Serum lipids in male C57BL/6J mice fed high-fat versus control diet after weaning

Male C57BL/6J mice born to mothers on control diet were fed high-fat or control diet from weaning, and serum was collected at 11–12 weeks of age. Lipids were profiled by untargeted reversed-phase liquid chromatography–mass spectrometry. This comparison shows the effect of the offspring's own high-fat feeding within a maternal-obesity study.

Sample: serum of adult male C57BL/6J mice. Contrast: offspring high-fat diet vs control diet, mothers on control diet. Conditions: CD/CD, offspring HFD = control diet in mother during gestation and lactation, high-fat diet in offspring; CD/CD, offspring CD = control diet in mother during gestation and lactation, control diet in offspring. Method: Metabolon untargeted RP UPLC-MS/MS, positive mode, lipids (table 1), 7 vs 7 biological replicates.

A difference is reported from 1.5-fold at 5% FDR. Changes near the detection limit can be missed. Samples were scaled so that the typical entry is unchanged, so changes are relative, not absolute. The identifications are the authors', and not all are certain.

Of 210 compounds tested, 21 were higher and 5 lower in “CD/CD, offspring HFD” than in “CD/CD, offspring CD”.

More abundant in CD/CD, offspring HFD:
PI 18:0/18:1 (tentative): 4.6-fold, 7/7 agree, q=9e-05; CAR 22:0 (tentative): 3-fold, 7/7 agree, q=0.01; Cer 18:0;O3/16:0: 2.7-fold, 7/7 agree, q=0.0003; Cer 18:0;O2/16:0: 2.6-fold, 7/7 agree, q=0.002; SM 39:1;O2 (tentative): 2.5-fold, 7/7 agree, q=0.0003; PE 18:0/18:1: 2.5-fold, 7/7 agree, q=0.0005; CAR 24:0 (tentative): 2.5-fold, 7/7 agree, q=7e-05; CAR 18:0: 2.4-fold, 7/7 agree, q=2e-05; CAR 20:0 (tentative): 2.3-fold, 7/7 agree, q=0.003; SM 37:1;O2 (tentative): 2.2-fold, 7/7 agree, q=0.0004; SM 36:0;O2 (tentative): 2-fold, 7/7 agree, q=0.0005; Cer 18:1;O2/18:0 (tentative): 1.9-fold, 7/7 agree, q=0.005; PI 16:0/18:1 (tentative): 1.9-fold, 7/7 agree, q=0.01; CAR 24:1 (tentative): 1.9-fold, 7/7 agree, q=0.02.
PE 18:0/18:2 (tentative): 1.8-fold, 7/7 agree, q=0.005; PE P-18:0/18:1: 1.7-fold, 7/7 agree, q=0.003; PI 18:0/18:2: 1.7-fold, 7/7 agree, q=0.04; SM 18:1;O2/22:0 (tentative): 1.6-fold, 7/7 agree, q=0.01; SM 38:1;O2 (tentative): 1.6-fold, 7/7 agree, q=0.005; LPC O-18:0 (tentative): 1.5-fold, 7/7 agree, q=0.0005; SM 35:1;O2: 1.5-fold, 7/7 agree, q=0.005.

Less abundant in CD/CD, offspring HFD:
2-Aminooctanoic acid: 3-fold, 6/6 agree, q=0.02; LPC 16:1 (tentative): 2.4-fold, 7/7 agree, q=3e-05; PC 16:0/16:1 (tentative): 2-fold, 7/7 agree, q=3e-05; LPE P-18:1 (tentative): 1.8-fold, 7/7 agree, q=0.03; LPC 0:0/14:0 (tentative): 1.8-fold, 7/7 agree, q=0.004.

High-fat feeding raises ceramides, saturated sphingomyelins, long-chain saturated acylcarnitines (C18 to C24), and phosphatidylinositols and phosphatidylethanolamines carrying stearate. Palmitoleate-containing species (LPC 16:1, PC 16:0/16:1) fall, consistent with reduced fatty acid desaturation or de novo lipogenesis. Raised ceramides and long-chain acylcarnitines are typical features of diet-induced obesity.